Mesocricetus auratus Abhd11 sn-1-specific diacylglycerol lipase ABHD11

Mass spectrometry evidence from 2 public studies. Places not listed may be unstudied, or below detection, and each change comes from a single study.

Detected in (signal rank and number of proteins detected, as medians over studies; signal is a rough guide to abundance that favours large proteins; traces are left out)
- BHK-21 cells | no. 1900 of 7000 (1 study)
- inferior colliculus | no. 1700 of 5000 (1 study)

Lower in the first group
- 4 °C cold exposure vs 37 °C — hamster BHK-21 fibroblast cells — 1.4x (n=4)